**Kynurenine formamidase (VITISV_019335), Vitis vinifera [A5B426]**

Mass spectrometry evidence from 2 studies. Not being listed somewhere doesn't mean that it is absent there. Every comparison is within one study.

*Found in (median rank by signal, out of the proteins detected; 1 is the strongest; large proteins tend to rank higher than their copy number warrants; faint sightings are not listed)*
- leaf petiole — no. 760 of 3900 (1 study)
- leaf petiole (Vitis vinifera with Grapevine red blotch virus) — no. 800 of 4000 (1 study)
- berry skin — no. 420 of 1000 (1 study)
- berry skin (Vitis vinifera with Vitis labrusca) — no. 410 of 820 (1 study)
- berry skin (Vitis vinifera with Vitis berlandieri with Vitis riparia) — no. 570 of 1000 (1 study)